== NCU03101 (DUF1750-domain-containing protein), Neurospora crassa [Q7SFZ3] ==

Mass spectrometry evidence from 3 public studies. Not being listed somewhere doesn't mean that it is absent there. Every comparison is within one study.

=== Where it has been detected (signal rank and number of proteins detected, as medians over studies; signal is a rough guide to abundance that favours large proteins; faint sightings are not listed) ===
• conidia	no. 960 of 3600 (1 study)
• mycelium	no. 1900 of 3600 (1 study)
• cultured cells	no. 1900 of 3200 (2 studies, 1500 to 2300)